## Homo sapiens DMD (Dystrophin) [P11532] (entries 1 to 250 of 501)

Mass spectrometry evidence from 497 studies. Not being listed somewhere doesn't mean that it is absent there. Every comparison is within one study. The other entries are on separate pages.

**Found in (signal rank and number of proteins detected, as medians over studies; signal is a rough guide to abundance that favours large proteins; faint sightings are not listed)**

- left atrial appendage | no. 26 of 2200 (1 study)
- inner limiting membrane | no. 21 of 670 (1 study)
- right atrium | no. 60 of 5200 (2 studies, 16 to 100)
- left atrium | no. 130 of 5300 (1 study)
- testis | no. 140 of 5700 (1 study)
- heart left ventricle | no. 110 of 3100 (5 studies, 38 to 280)
- epiretinal membrane | no. 86 of 1200 (1 study)
- umbilical artery | no. 66 of 500 (1 study)
- muscle-tendon tissue | no. 200 of 3000 (1 study)
- colon submucosa/wall | no. 210 of 3000 (1 study)
- skeletal muscle fibers | no. 200 of 2200 (7 studies, 110 to 670)
- iPSC-derived cardioids | no. 290 of 4600 (1 study)
- left ventricle | no. 310 of 5000 (5 studies, 97 to 650)
- synovial membrane | no. 370 of 7000 (1 study)
- type 2 skeletal muscle fibers | no. 220 of 1900 (1 study)
- infrarenal aorta | no. 280 of 2300 (1 study)
- interventricular septum | no. 430 of 5400 (1 study)
- right atrial appendage | no. 370 of 3900 (1 study)
- type 1 skeletal muscle fibers | no. 260 of 1900 (1 study)
- high-grade glioma | no. 420 of 4600 (1 study)
- uterosacral ligament | no. 180 of 870 (1 study)
- heart | no. 320 of 2400 (6 studies, 87 to 620)
- soleus muscle | no. 460 of 4700 (2 studies, 360 to 560)
- iPSC-derived midbrain progenitor cells | no. 560 of 6700 (1 study)
- skeletal muscle | no. 360 of 2100 (17 studies, middle half 150 to 450)
- myocardium | no. 410 of 2800 (1 study)
- vestibular schwannoma | no. 190 of 530 (1 study)
- trigeminal ganglion | no. 390 of 2300 (1 study)
- adrenal medulla | no. 420 of 2400 (1 study)
- D283 Med cells | no. 870 of 9600 (1 study)
- meninges | no. 470 of 2800 (2 studies, 400 to 550)
- visceral adipose tissue | no. 440 of 2400 (2 studies, 430 to 440)
- tumor | no. 730 of 6200 (1 study)
- stem cell-derived cardiomyocyte aggregates | no. 610 of 4000 (1 study)
- iPSC-derived cardiomyocytes | no. 790 of 6000 (7 studies, 280 to 3300)
- thoracic aorta | no. 920 of 6800 (1 study)
- mitral valve | no. 610 of 3000 (1 study)
- lentoid bodies | no. 1000 of 8700 (1 study)
- midbrain organoids | no. 780 of 4400 (2 studies, 250 to 1300)
- HEK293T cells (Homo sapiens with Severe acute respiratory syndrome coronavirus 2) | no. 860 of 5200 (1 study)
- cardiac organoids | no. 750 of 3900 (1 study)
- iris | no. 660 of 2800 (1 study)
- MD55A3 cells | no. 1100 of 7700 (1 study)
- occipital artery | no. 820 of 4200 (1 study)
- skull bone marrow | no. 840 of 4300 (1 study)
- appendix | no. 580 of 2000 (1 study)
- subcutaneous adipose tissue | no. 720 of 3100 (4 studies, 270 to 2000)
- MNT-1 cells | no. 800 of 3600 (1 study)
- cancer cell lines | no. 1200 of 7300 (1 study)
- fibroblastic foci | no. 730 of 2700 (1 study)
- left ventricle myocardium | no. 760 of 2700 (2 studies, 610 to 910)
- mural thrombus | no. 610 of 1700 (1 study)
- right ventricle myocardium | no. 760 of 2600 (1 study)
- metastatic pancreatic ductal adenocarcinoma tumor | no. 1300 of 7000 (1 study)
- prefrontal cortex | no. 1400 of 8500 (1 study)
- femoral artery | no. 960 of 3600 (1 study)
- thyroid | no. 730 of 1900 (1 study)
- temporal artery | no. 1100 of 4200 (1 study)
- lymph node perfusate | no. 680 of 1500 (1 study)
- breast | no. 1500 of 7300 (1 study)
- colon mucosa | no. 1200 of 4200 (3 studies, 720 to 1500)
- skull | no. 1300 of 5100 (1 study)
- carotid atherosclerotic plaque | no. 1000 of 3000 (2 studies, 100 to 1900)
- skin-derived mast cells | no. 1200 of 4100 (1 study)
- bone marrow stromal stem cells | no. 1200 of 3700 (1 study)
- chronic lymphocytic leukemia cells | no. 1100 of 3000 (1 study)
- LM3 cells | no. 1500 of 5300 (1 study)
- urinary bladder | no. 1400 of 4600 (1 study)
- nasal mucosa | no. 1300 of 4000 (1 study)
- MO3.13 cells | no. 860 of 1600 (1 study)
- vertebra | no. 1600 of 5700 (1 study)
- exocrine pancreas | no. 1600 of 5800 (2 studies, 1200 to 2100)
- pancreas | no. 1300 of 3600 (6 studies, 1100 to 4200)
- cardiac microtissue | no. 1300 of 3300 (1 study)
- RPMI 8226 cells | no. 1500 of 4900 (1 study)
- iPSC-derived neural cells | no. 2000 of 8300 (1 study)
- melanoma | no. 1900 of 7300 (1 study)
- hippocampal graft (Homo sapiens with Mus musculus) | no. 2000 of 7600 (1 study)
- anterior lens capsule | no. 1700 of 5500 (1 study)
- induced hepatocytes | no. 1700 of 5900 (1 study)
- pancreatic tumor | no. 2000 of 7600 (3 studies, 1200 to 2900)
- exocrine pancreas parenchyma | no. 1800 of 5900 (1 study)
- seminal vesicle | no. 1000 of 1800 (1 study)
- colon | no. 1600 of 4300 (4 studies, 800 to 2600)
- T47D cells | no. 1700 of 5300 (2 studies, 1700 to 1800)
- U251 cells | no. 1400 of 3600 (1 study)
- cerebral organoids | no. 1900 of 5700 (8 studies, middle half 1000 to 2900)
- 1321N1 cells | no. 2600 of 11000 (1 study)
- entorhinal cortex | no. 1700 of 4800 (1 study)
- prostate tumor xenograft | no. 1000 of 1500 (1 study)
- embryoid bodies | no. 2200 of 7200 (1 study)
- pelvis | no. 2000 of 5400 (1 study)
- glioblastoma cells | no. 2300 of 7200 (3 studies, 660 to 3300)
- vertebra bone marrow | no. 2000 of 5400 (1 study)
- KYSE-270 cells | no. 2400 of 8300 (1 study)
- GP2d cells | no. 2100 of 6200 (1 study)
- liver | no. 1900 of 4800 (15 studies, middle half 1700 to 2300)
- pheochromocytoma cells | no. 1600 of 3600 (1 study)
- adrenal gland | no. 2300 of 6900 (2 studies, 2200 to 2400)
- white matter | no. 2000 of 5200 (2 studies, 1900 to 2100)
- enteroids | no. 2200 of 6300 (1 study)
- brain | no. 2000 of 5100 (3 studies, 1500 to 3300)
- anus | no. 1400 of 2600 (1 study)
- olfactory bulb | no. 1500 of 2700 (1 study)
- Huh7 cells (Homo sapiens with SARS coronavirus) | no. 2300 of 6500 (1 study)
- primary hepatocytes | no. 2100 of 5400 (2 studies)
- pancreatic neuroendocrine neoplasm | no. 2400 of 7000 (1 study)
- ileum | no. 1700 of 3500 (1 study)
- A2780 cells | no. 2100 of 4900 (3 studies, 1100 to 2200)
- iPSC-derived cortical neurons | no. 2000 of 4600 (1 study)
- kidney tubulointerstitium | no. 2400 of 6800 (1 study)
- esophagus | no. 2000 of 4700 (2 studies, 1900 to 2200)
- pancreatic tumor stroma | no. 1300 of 1900 (1 study)
- skin | no. 2200 of 5200 (3 studies, 1900 to 2400)
- BT-20 cells | no. 2700 of 8100 (1 study)
- occipital cortex | no. 1900 of 3800 (1 study)
- UPMM3 cells | no. 1700 of 3200 (1 study)
- colorectal tumor | no. 2500 of 6600 (2 studies, 1400 to 3600)
- pancreatic stroma | no. 2200 of 5300 (1 study)
- Huh7 cells (Homo sapiens with Severe acute respiratory syndrome coronavirus 2) | no. 2400 of 5900 (2 studies, 1900 to 2800)
- intestine | no. 1600 of 2600 (1 study)
- iPSC-derived retinal pigment epithelium | no. 2700 of 7600 (1 study)
- WM239A cells | no. 2600 of 7200 (1 study)
- cerebellum | no. 1900 of 3500 (4 studies, 1500 to 2100)
- carotid artery | no. 1500 of 2200 (1 study)
- hepatocytes | no. 1900 of 3500 (5 studies, 1300 to 2100)
- NCI-H1568 cells | no. 2700 of 7200 (1 study)
- embryonic stem cells | no. 3100 of 9000 (3 studies, 1900 to 4800)
- pelvis bone marrow | no. 2400 of 5500 (1 study)
- cardiac fibroblasts | no. 2000 of 3900 (1 study)
- kidney | no. 2000 of 3800 (4 studies, 770 to 3100)
- glomerulus | no. 1800 of 2900 (2 studies, 1200 to 2400)
- lung | no. 2200 of 4600 (6 studies, 1100 to 6100)
- brain organoids (Homo sapiens with Oropouche virus) | no. 2400 of 5200 (1 study)
- colon organoids | no. 2800 of 7500 (1 study)
- iPSC-derived astrocytes | no. 2700 of 6800 (3 studies, 870 to 4600)
- Huh7 cells | no. 2900 of 7600 (7 studies, 2500 to 5400)
- ARPE-19 cells | no. 2700 of 6600 (2 studies, 2300 to 3000)
- parietal cortex | no. 2000 of 3700 (1 study)
- glioblastoma tumor | no. 1900 of 3100 (1 study)
- middle temporal gyrus | no. 1900 of 3200 (1 study)
- cerebral cortex | no. 2500 of 5500 (3 studies, 2400 to 2600)
- pancreatic duct-like organoids | no. 2100 of 3900 (1 study)
- pluripotent stem cell-derived neurons | no. 2200 of 4100 (1 study)
- myotubes | no. 2100 of 3700 (2 studies, 1200 to 2900)
- hepatocyte spheroids | no. 2100 of 3700 (1 study)
- iPSC-derived cardiac cells | no. 2900 of 6800 (1 study)
- iPSC-derived astrocytes (Homo sapiens with JC polyomavirus) | no. 3000 of 7600 (1 study)
- A549-ACE2 cells (Homo sapiens with Severe acute respiratory syndrome coronavirus 2) | no. 2600 of 5700 (1 study)
- HepG2 cells | no. 2800 of 6200 (17 studies, middle half 2200 to 3100)
- differentiated neural progenitor cells | no. 2700 of 5900 (1 study)
- OPM-2 cells | no. 3200 of 8100 (1 study)
- lymphoma cell lines | no. 3400 of 9100 (1 study)
- Huh7 cells (Homo sapiens with MERS coronavirus) | no. 3000 of 6900 (1 study)
- HUVEC-CS cells | no. 2800 of 5900 (1 study)
- sensorimotor cortex | no. 2000 of 3200 (1 study)
- bronchoalveolar lavage fluid | no. 2500 of 4600 (1 study)
- A549-ACE2 cells (Homo sapiens with Severe acute respiratory syndrome-related coronavirus) | no. 2800 of 5700 (1 study)
- GAMG cells | no. 3000 of 6600 (1 study)
- KM12 cells | no. 3000 of 6700 (1 study)
- cortical organoids | no. 2600 of 4900 (3 studies, 460 to 2800)
- liver spheroids | no. 2800 of 5900 (1 study)
- frontal cortex | no. 2200 of 3700 (3 studies, 1900 to 3200)
- coronary artery smooth muscle cells | no. 2300 of 3800 (1 study)
- bone marrow mesenchymal stromal cells | no. 2900 of 5800 (1 study)
- prostate cancer cells | no. 3700 of 9600 (1 study)
- head and neck squamous cell carcinoma tumor | no. 3600 of 9200 (1 study)
- kidney tubular epithelial cells | no. 3600 of 9200 (1 study)
- transplanted colon organoids | no. 2600 of 4700 (1 study)
- valve interstitial cells | no. 3300 of 7600 (1 study)
- dentate gyrus | no. 2700 of 4900 (1 study)
- temporal lobe | no. 2400 of 3800 (1 study)
- teratoma | no. 2300 of 3400 (1 study)
- skin tumor | no. 3100 of 6500 (1 study)
- aortic smooth muscle cells | no. 2800 of 5300 (1 study)
- hESC-derived organoids | no. 3300 of 7200 (1 study)
- thyroid gland | no. 2500 of 4000 (1 study)
- temporal cortex | no. 2900 of 5300 (1 study)
- bronchial epithelial cells | no. 2900 of 5500 (1 study)
- K562 cells | no. 3300 of 6900 (12 studies, middle half 2500 to 4000)
- peripheral blood leukocytes | no. 2500 of 4100 (1 study)
- hippocampus | no. 2700 of 4500 (2 studies, 2600 to 2800)
- MCF10A cells | no. 3500 of 7800 (2 studies, 2500 to 4500)
- breast tumor | no. 2800 of 4900 (1 study)
- bronchial epithelial cells (Homo sapiens with Severe acute respiratory syndrome-related coronavirus) | no. 2900 of 5400 (1 study)
- LP-1 cells | no. 3600 of 8100 (1 study)
- substantia nigra | no. 2900 of 5200 (1 study)
- A549-ACE2 cells | no. 3100 of 5700 (1 study)
- OVCAR-8 cells | no. 3200 of 6000 (1 study)
- hTERT RPE-1 cells | no. 3600 of 7800 (2 studies, 3300 to 4000)
- HepAD38 cells | no. 2700 of 4400 (1 study)
- intestinal epithelial cell monolayers | no. 3000 of 5500 (1 study)
- prostate | no. 2800 of 4700 (2 studies, 1200 to 4400)
- H9 embryonic stem cells | no. 2800 of 4600 (1 study)
- JJN-3 cells | no. 3800 of 8400 (1 study)
- NT2-D1 cells | no. 2900 of 4800 (1 study)
- craniopharyngioma | no. 2500 of 3600 (1 study)
- liver metastasis | no. 3500 of 7000 (1 study)
- granulosa cells | no. 3000 of 5200 (2 studies, 2500 to 3500)
- BT-474 cells | no. 2900 of 4800 (1 study)
- HEK293T cells | no. 3600 of 7000 (17 studies, middle half 2700 to 4300)
- SK-N-BE(2) cells | no. 3300 of 6000 (1 study)
- perirhinal cortex | no. 3000 of 4900 (1 study)
- ovarian tumor | no. 3800 of 7700 (2 studies, 3500 to 4000)
- 293T cells | no. 3800 of 7600 (1 study)
- HEK293 cells | no. 3700 of 7200 (22 studies, middle half 3000 to 4100)
- bronchial epithelial cells (Homo sapiens with Severe acute respiratory syndrome coronavirus 2) | no. 3200 of 5400 (1 study)
- DAOY cells | no. 3700 of 7000 (1 study)
- 293T cells (Homo sapiens with Severe acute respiratory syndrome coronavirus 2) | no. 3800 of 7600 (1 study)
- MDA-MB-231 cells | no. 3000 of 4700 (3 studies, 2200 to 4500)
- RC-K8 cells | no. 3900 of 7800 (1 study)
- Merkel cell carcinoma xenograft tumor (Homo sapiens with Mus musculus) | no. 4600 of 11000 (1 study)
- colon goblet cells | no. 3700 of 6800 (1 study)
- LGG275 astrocytoma cells | no. 3300 of 5300 (1 study)
- A549 cells (Homo sapiens with Influenza A virus) | no. 3000 of 4600 (1 study)
- dermal fibroblasts | no. 3400 of 5900 (3 studies, 1700 to 4800)
- RCC4 cells | no. 3600 of 6300 (1 study)
- hepatic stellate cells | no. 3600 of 6400 (1 study)
- pancreatic islets | no. 3500 of 5800 (2 studies, 2700 to 4200)
- HFFF-TERT fibroblasts (Homo sapiens with Human betaherpesvirus 5) | no. 4100 of 7800 (1 study)
- fibroblasts | no. 3900 of 7000 (2 studies, 3700 to 4100)
- NALM-6 cells | no. 4200 of 8100 (1 study)
- fibroblasts (Homo sapiens with Murine respirovirus) | no. 4000 of 7300 (1 study)
- KM12L4a cells | no. 3500 of 5600 (1 study)
- fibroblasts (Homo sapiens with Human betaherpesvirus 5) | no. 3900 of 6900 (1 study)
- U2OS cells | no. 3500 of 5500 (2 studies, 3000 to 4000)
- trophoblast stem cells | no. 3400 of 5200 (2 studies, 2800 to 4000)
- glioma stem cells | no. 4000 of 7000 (1 study)
- HFFF-TERT fibroblasts (Homo sapiens with human cytomegalovirus) | no. 4000 of 7300 (1 study)
- Mast97 cells | no. 4400 of 8700 (1 study)
- HFF-1 cells | no. 3500 of 5400 (1 study)
- PC-3 cells | no. 4300 of 8300 (2 studies, 3000 to 5700)
- HCT116 cells | no. 4100 of 7400 (3 studies, 3900 to 6000)
- VL-17A cells | no. 3700 of 6100 (1 study)
- MDA-MB-468 cells | no. 4500 of 8800 (2 studies)
- JeKo-1 cells | no. 3600 of 5500 (1 study)
- CD4+ T cells | no. 4200 of 7700 (1 study)
- astrocytes | no. 3600 of 5600 (1 study)
- HT-1080 cells | no. 4000 of 6500 (2 studies, 2900 to 5100)
- H4 cells | no. 3500 of 5100 (1 study)
- Flp-In 293 cells | no. 4400 of 7700 (1 study)
- PLB-985 cells | no. 3900 of 5900 (1 study)
- KM12C cells | no. 4100 of 6800 (1 study)
- K029A cells | no. 4000 of 6300 (1 study)
- iPSC-derived neuronal cells | no. 4400 of 7600 (1 study)
- retinal pigment epithelium | no. 4300 of 7100 (1 study)
- astrocytes (Homo sapiens with Severe acute respiratory syndrome coronavirus 2) | no. 3800 of 5600 (1 study)
- Flp-In T-REx 293 cells | no. 4600 of 8300 (1 study)
- astrocytes (Homo sapiens with Human immunodeficiency virus 1 with Severe acute respiratory syndrome coronavirus 2) | no. 3800 of 5600 (1 study)
- colorectal cancer organoids | no. 4100 of 6300 (2 studies, 3800 to 4300)